Arabidopsis thaliana Alpha-L-fucosidase 3 (FXG1)

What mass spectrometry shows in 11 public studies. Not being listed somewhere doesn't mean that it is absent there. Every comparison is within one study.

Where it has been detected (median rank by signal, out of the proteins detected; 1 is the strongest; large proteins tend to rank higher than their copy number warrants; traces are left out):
• whole plant: #2200 of 10000 (1 study)
• seed: #2400 of 7800 (1 study)
• seedling: #3100 of 5600 (6 studies, 2200 to 4200)

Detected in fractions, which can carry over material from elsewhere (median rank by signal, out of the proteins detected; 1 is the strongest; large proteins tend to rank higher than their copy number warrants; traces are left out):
• rosette, apoplast: #200 of 820 (1 study)
• inflorescence, nuclei-enriched extract: #520 of 3200 (1 study)

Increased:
• Cvi-0 vs Col-0, imbibed seeds, monosomal fraction [seeds of Arabidopsis thaliana accession Cvi-0 vs seeds of Arabidopsis thaliana accession Col-0]: 4.2× (n=3)
• Cvi-0 vs Col-0, imbibed seeds, polysomal fraction [seeds of Arabidopsis thaliana accession Cvi-0 vs seeds of Arabidopsis thaliana accession Col-0]: 4.7× (n=3)